Title: PIR Pirin, Homo sapiens (entries 1 to 230 of 690)

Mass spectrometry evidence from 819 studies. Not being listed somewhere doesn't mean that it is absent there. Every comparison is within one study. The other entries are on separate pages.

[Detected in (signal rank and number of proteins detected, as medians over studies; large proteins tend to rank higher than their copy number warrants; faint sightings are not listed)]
• COR-L24 cells  #280 of 8500 (1 study)
• internal thoracic artery endothelial cells  #290 of 3000 (1 study)
• K029A cells  #440 of 6600 (1 study)
• H1792 cells  #300 of 2900 (1 study)
• SET-2 cells  #480 of 5900 (1 study)
• OMM2.5 cells  #380 of 3400 (1 study)
• NCI-H2030 cells  #500 of 5600 (2 studies, 430 to 580)
• liver endothelial cells  #660 of 8400 (1 study)
• VL-17A cells  #590 of 6100 (1 study)
• iPSC-derived retinal pigment epithelium  #660 of 7600 (1 study)
• MNT-1 cells  #580 of 5800 (2 studies, 330 to 830)
• SK-MEL-239 cells  #530 of 4700 (1 study)
• WM239A cells  #720 of 7200 (1 study)
• endothelial cells  #560 of 4300 (1 study)
• LNCaP AI cells  #710 of 6700 (1 study)
• UPMM3 cells  #520 of 3200 (1 study)
• MDA-MB-415 cells  #600 of 4000 (1 study)
• A549 cells (Homo sapiens with Simian adenovirus Y25 with Severe acute respiratory syndrome coronavirus 2)  #770 of 6400 (1 study)
• A549-ACE2 cells (Homo sapiens with Severe acute respiratory syndrome-related coronavirus)  #750 of 5700 (1 study)
• retinal pigment epithelium  #860 of 7100 (1 study)
• coronary artery endothelial cells  #700 of 4800 (2 studies)
• differentiated neurons  #580 of 3200 (1 study)
• MEL202 R625G-DEG cells  #930 of 7900 (1 study)
• brain endothelial cells  #980 of 8500 (1 study)
• umbilical vein endothelial cells  #790 of 5400 (5 studies, 630 to 1200)
• aortic endothelial cells  #850 of 6100 (2 studies, 540 to 1200)
• endothelial colony forming cells  #990 of 8300 (1 study)
• OV81.2 cells  #920 of 7200 (1 study)
• JHOC-5 cells  #910 of 6900 (2 studies, 820 to 990)
• MFM223 and MDA-MB-231 cells  #910 of 6900 (1 study)
• 92-1 cells  #620 of 2900 (1 study)
• Hs 766T cells  #560 of 2400 (2 studies, 540 to 590)
• UPMD2 cells  #650 of 3200 (1 study)
• A431 cells  #910 of 6200 (4 studies, 660 to 2900)
• A549 cells (Homo sapiens with Influenza A virus)  #980 of 7100 (4 studies, 450 to 2400)
• SK-OV-3 cells  #730 of 3900 (5 studies, 310 to 1800)
• lung endothelial cells  #1100 of 8500 (1 study)
• UPMM2 cells  #650 of 3000 (1 study)
• urothelial cells  #1000 of 7500 (1 study)
• H4 neuroglioma cells  #710 of 3500 (1 study)
• NCI-H838 cells  #680 of 3100 (1 study)
• MKN cells  #570 of 2200 (1 study)
• SK-MEL-2 cells  #990 of 6600 (1 study)
• A549-ACE2 cells (Homo sapiens with Severe acute respiratory syndrome coronavirus 2)  #920 of 5700 (3 studies, 700 to 1400)
• motor cortex  #680 of 3000 (1 study)
• A549-hACE2 cells  #1000 of 6700 (1 study)
• SK-MEL-28 cells  #1000 of 7000 (2 studies, 540 to 1600)
• urothelial cells (Homo sapiens with BK polyomavirus)  #1100 of 7500 (1 study)
• A549-hACE2 cells (Homo sapiens with Severe acute respiratory syndrome coronavirus 2)  #1100 of 6700 (1 study)
• kidney endothelial cells  #1200 of 8500 (1 study)
• HaCaT cells  #650 of 2500 (9 studies, middle half 560 to 1100)
• A549-ACE2 cells  #980 of 5700 (3 studies, 850 to 1400)
• air-liquid interface bronchial epithelial cultures (Homo sapiens with Rhinovirus C)  #570 of 1900 (1 study)
• melanoma tumor  #700 of 2700 (1 study)
• dermal lymphatic endothelial cells  #920 of 4600 (1 study)
• prostate cancer cells  #1400 of 9600 (1 study)
• A549 cells  #1100 of 6300 (28 studies, middle half 810 to 1600)
• H4 cells  #1000 of 5100 (1 study)
• Calu-3 cells (Homo sapiens with Severe acute respiratory syndrome coronavirus 2)  #1200 of 7400 (4 studies, 1000 to 1500)
• urothelial tumoroids  #890 of 3800 (1 study)
• PSN1 cells  #1400 of 8900 (1 study)
• Huh7 cells (Homo sapiens with SARS coronavirus)  #1200 of 6500 (1 study)
• metastatic pancreatic ductal adenocarcinoma tumor  #1200 of 7000 (1 study)
• Mast97 cells  #1400 of 8700 (1 study)
• colon cancer cells  #1200 of 6100 (1 study)
• HCC1937 cells  #940 of 4100 (1 study)
• SNU-387 cells  #1200 of 6300 (2 studies, 1100 to 1300)
• SaOS-2 cells  #1100 of 5400 (2 studies, 880 to 1400)
• GAMG cells  #1300 of 7000 (2 studies, 870 to 1700)
• blood outgrowth endothelial cells  #1400 of 8300 (1 study)
• urothelial tumor cells  #960 of 3700 (1 study)
• Huh-7 Lunet cells  #830 of 2700 (1 study)
• blastocyst  #1200 of 5800 (1 study)
• SU-DIPGXIII cells  #830 of 2600 (1 study)
• UMRC-2 cells  #800 of 2400 (1 study)
• MAST109 cells  #1500 of 8700 (1 study)
• HUVEC  #1300 of 6300 (6 studies, 630 to 1700)
• SH-SY5Y cells  #1400 of 7500 (13 studies, middle half 1300 to 1800)
• NUGC cells  #800 of 2200 (1 study)
• AMO-1 cells  #860 of 2600 (1 study)
• Huh7 cells  #1400 of 7200 (11 studies, middle half 1000 to 2000)
• A375R cells  #1300 of 5600 (1 study)
• SKOV3-IP1 cells  #1400 of 6300 (1 study)
• cardiac endothelial cells  #1600 of 8400 (1 study)
• A549 cells (Homo sapiens with Influenza B virus)  #1300 of 5300 (1 study)
• H1944 cells  #900 of 2700 (1 study)
• iPSC-derived myoblasts  #1300 of 5700 (1 study)
• SUM159PT cells  #1300 of 5600 (5 studies, 460 to 1800)
• NCI-H660 cells  #1700 of 9500 (1 study)
• microglia  #1500 of 7200 (1 study)
• Huh7 cells (Homo sapiens with Zika virus)  #760 of 1800 (1 study)
• HAP1 cells  #1500 of 7000 (12 studies, middle half 1400 to 1700)
• HMy2.C1R cells  #1600 of 7700 (1 study)
• organotypic epidermis  #1500 of 6700 (1 study)
• MKN45 cells  #930 of 2400 (1 study)
• LNCaP cells  #1500 of 6000 (7 studies, 870 to 3500)
• patient-derived tumoroids  #1500 of 6600 (1 study)
• HFFF-TERT fibroblasts (Homo sapiens with Human betaherpesvirus 5)  #1700 of 7800 (1 study)
• HEK293T cells (Homo sapiens with Severe acute respiratory syndrome coronavirus 2)  #1400 of 5200 (1 study)
• RT-112 cells  #960 of 2600 (2 studies, 900 to 1000)
• Huh7 cells (Homo sapiens with Poliovirus)  #800 of 1800 (1 study)
• A375 cells  #1500 of 5900 (14 studies, middle half 1300 to 1700)
• SW48 cells  #1100 of 3400 (1 study)
• mature monocyte-derived dendritic cells (Homo sapiens with human herpesvirus 2)  #1200 of 3800 (1 study)
• A549 cells (Homo sapiens with Severe acute respiratory syndrome coronavirus 2)  #1200 of 4100 (4 studies, 700 to 1900)
• mammary epithelial and breast cancer cell lines  #1300 of 4300 (1 study)
• THP-1 macrophages (Homo sapiens with Vaccinia virus)  #1700 of 7200 (1 study)
• SCaBER cells  #1500 of 5400 (1 study)
• BT-549 cells  #1700 of 7000 (3 studies, 1400 to 1900)
• H1299 cells  #1700 of 7300 (3 studies, 1600 to 3000)
• JSQ-3 cells  #1100 of 3300 (1 study)
• HMC3 cells  #1800 of 8200 (1 study)
• glioma stem cells  #1900 of 8500 (2 studies, 1400 to 2300)
• PANC-1 cells  #1600 of 5900 (7 studies, 1100 to 2000)
• RD cells (Homo sapiens with Enterovirus A71)  #1000 of 2600 (1 study)
• KM12SM cells  #1700 of 6700 (1 study)
• SKM-1 cells  #1600 of 6000 (1 study)
• HBEC3-KT cells  #1400 of 4600 (1 study)
• A431/CCKBR cells  #1200 of 3500 (1 study)
• diffuse intrinsic pontine glioma cells  #1300 of 3800 (1 study)
• U251 cells  #1500 of 5400 (3 studies, 1200 to 2200)
• Caco-2 cells (Homo sapiens with Severe acute respiratory syndrome coronavirus 2)  #1700 of 6300 (2 studies, 1500 to 1800)
• T47D cells  #1600 of 5600 (5 studies, 1400 to 2300)
• Ishikawa cells  #1600 of 5400 (2 studies, 1200 to 1900)
• Huh7 cells (Homo sapiens with Severe acute respiratory syndrome coronavirus 2)  #1600 of 5900 (2 studies, 1500 to 1800)
• neuroepithelial stem cells  #1200 of 3200 (1 study)
• A-498 cells  #1800 of 7400 (1 study)
• TT cells  #1900 of 8100 (1 study)
• Calu-3 cells  #1900 of 7400 (2 studies, 1500 to 2300)
• nasal epithelium ALI culture  #1400 of 4300 (1 study)
• HPAC cells  #1400 of 4300 (2 studies, 1100 to 1800)
• Huh7 cells (Homo sapiens with Dengue virus)  #940 of 1800 (1 study)
• visceral adipose tissue  #1000 of 2300 (1 study)
• skin organoid epidermis  #1900 of 7100 (1 study)
• NCI-H1975 cells  #2000 of 7900 (1 study)
• BT-474 cells  #1700 of 5800 (4 studies, 1600 to 2700)
• articular chondrocytes  #1900 of 7200 (1 study)
• nasal epithelium ALI culture (Homo sapiens with Severe acute respiratory syndrome coronavirus 2)  #1500 of 4300 (1 study)
• SK-N-BE(2) cells  #1800 of 6600 (2 studies, 1600 to 2000)
• GSC456 glioblastoma stem cells  #1900 of 7000 (1 study)
• mature monocyte-derived dendritic cells  #1400 of 3800 (1 study)
• NT2-D1 cells  #1600 of 4800 (1 study)
• SW620 cells  #1800 of 6500 (5 studies, 1200 to 2200)
• BT-20 cells  #1700 of 6000 (2 studies, 940 to 2600)
• OMM2.3 cells  #1300 of 3300 (1 study)
• Caco-2 cells  #1900 of 6800 (3 studies, 1800 to 2800)
• NCI-H292 cells  #1800 of 6000 (1 study)
• MCF10A cells  #1800 of 6000 (8 studies, middle half 1400 to 2100)
• upper respiratory tract swabs (Homo sapiens with Severe acute respiratory syndrome coronavirus 2)  #800 of 1200 (1 study)
• RKO cells  #1700 of 5200 (3 studies, 1400 to 5000)
• T-ALL cells  #2000 of 7500 (1 study)
• HaCaT cells (Homo sapiens with Human alphaherpesvirus 1)  #1800 of 5800 (1 study)
• brain microvascular endothelial cells  #1600 of 4900 (5 studies, 1300 to 3200)
• iPSC-derived podocytes  #1400 of 3400 (1 study)
• MCF-7 cells  #1600 of 4700 (29 studies, middle half 1200 to 2300)
• SK-N-BE(2) cells (Homo sapiens with Human alphaherpesvirus 3)  #1800 of 5600 (1 study)
• embryonic stem cells  #2100 of 8100 (4 studies, 1400 to 2700)
• HepaRG cells  #1100 of 2200 (3 studies, 920 to 1400)
• cerebral organoids  #1800 of 5700 (8 studies, middle half 1400 to 2100)
• frontal cortex  #1800 of 5500 (2 studies, 1600 to 1900)
• SW480 and SW620 cells  #1400 of 3700 (1 study)
• bronchial epithelial cells  #1600 of 4600 (2 studies, 1200 to 2000)
• liver spheroids  #1800 of 5900 (1 study)
• cancer cell lines  #2000 of 6900 (2 studies, 1900 to 2100)
• brown adipocytes  #1300 of 3100 (1 study)
• MDA-MB-468 cells  #1900 of 6200 (4 studies, 1100 to 3200)
• RS4;11 cells  #1800 of 5800 (1 study)
• ABC-1 cells  #1400 of 3300 (1 study)
• OCI cells  #1300 of 2900 (1 study)
• iris  #1300 of 2800 (1 study)
• neural progenitor cells  #2100 of 7300 (3 studies, 1700 to 3200)
• thoracic aorta  #2000 of 6800 (1 study)
• UM-UC-3 cells  #1800 of 5200 (1 study)
• pancreatic cancer cell lines  #1400 of 3500 (1 study)
• skin tumor  #2000 of 6500 (1 study)
• U937 cells  #1800 of 5400 (6 studies, 830 to 3700)
• prefrontal cortex  #1800 of 5100 (2 studies, 930 to 2600)
• EA.hy926 cells  #2200 of 7900 (2 studies, 2000 to 2400)
• PANC-1 and stellate cell co-culture  #1200 of 2200 (1 study)
• stem cell-derived cerebral organoids  #1900 of 5600 (1 study)
• hepatic progenitor cells  #1500 of 3400 (1 study)
• melanoma  #2200 of 7300 (3 studies, 350 to 2600)
• IGROV1 cells  #1800 of 5200 (1 study)
• circulating osteoprogenitor cells  #1400 of 2900 (1 study)
• medulla oblongata  #1400 of 2900 (1 study)
• ovarian clear cell carcinoma cells  #2000 of 6100 (1 study)
• synovial membrane  #2200 of 7000 (1 study)
• MO3.13 cells  #1400 of 3200 (1 study)
• prostate tumor orthograft (Homo sapiens with Mus musculus)  #1300 of 2700 (1 study)
• KM12L4a cells  #2000 of 5600 (1 study)
• DU145 cells  #2100 of 6200 (2 studies, 1600 to 2500)
• monocyte-derived mature dendritic cells (Homo sapiens with Human alphaherpesvirus 2)  #1600 of 3900 (1 study)
• HCT116 cells  #2000 of 5400 (31 studies, middle half 1600 to 2400)
• dermal microvascular endothelial cells  #2100 of 6500 (1 study)
• OVCAR-8 cells  #2200 of 6600 (1 study)
• Caki-2 cells  #1500 of 3300 (1 study)
• glioblastoma cells  #1600 of 3600 (7 studies, 600 to 4000)
• cervical squamous cell carcinoma cells  #2100 of 6300 (1 study)
• valve interstitial cells  #2400 of 7600 (1 study)
• KGN cells  #1800 of 4200 (2 studies, 1600 to 1900)
• pericytes (Homo sapiens with Severe acute respiratory syndrome coronavirus 2)  #2200 of 6500 (1 study)
• white matter  #1600 of 3600 (3 studies, 1300 to 2100)
• 293T cells (Homo sapiens with Severe acute respiratory syndrome coronavirus 2)  #2400 of 7600 (1 study)
• 22Rv1 cells  #2000 of 5100 (8 studies, middle half 1900 to 2200)
• urinary bladder  #1900 of 4600 (1 study)
• subcutaneous adipose tissue  #1700 of 3900 (3 studies, 1100 to 2500)
• bronchial epithelial cells (Homo sapiens with Severe acute respiratory syndrome-related coronavirus)  #2000 of 5400 (1 study)
• testis  #1200 of 2000 (1 study)
• SCC61 cells  #1600 of 3300 (1 study)
• PC-3 cells  #2100 of 5800 (10 studies, middle half 1500 to 2200)
• SK-N-BE(2)-C cells  #1900 of 4700 (1 study)
• primary hepatocytes  #2000 of 5400 (2 studies, 2000 to 2100)
• SW480 cells  #2300 of 6900 (7 studies, 1300 to 3800)
• neuroblastoma cells  #1700 of 3800 (1 study)
• 293T cells  #2400 of 7600 (1 study)
• monocyte-derived macrophages  #2100 of 5700 (4 studies, 1600 to 2800)
• Capan-2 cells  #1400 of 2400 (3 studies, 700 to 1900)
• KCNR cells  #2600 of 8700 (1 study)
• PEER cells  #1700 of 3400 (1 study)
• HepG2 cells  #2300 of 6700 (16 studies, middle half 1900 to 2700)
• renal proximal tubular epithelial cells  #2500 of 7500 (1 study)
• BT40 cells  #2000 of 4600 (1 study)
• KBM-7 cells  #2500 of 7500 (1 study)
• monocyte-derived mature dendritic cells  #1800 of 3900 (1 study)
• bronchial epithelial cells (Homo sapiens with Severe acute respiratory syndrome coronavirus 2)  #2100 of 5400 (1 study)
• SUIT-2 cells  #1400 of 2300 (2 studies, 1300 to 1400)
• hematopoietic stem cells  #1700 of 3500 (1 study)
• brain  #2000 of 4900 (4 studies, 1700 to 2700)
• cerebral cortex  #2200 of 5600 (3 studies, 1300 to 3300)
• DAOY cells  #2200 of 5900 (2 studies, 1000 to 3400)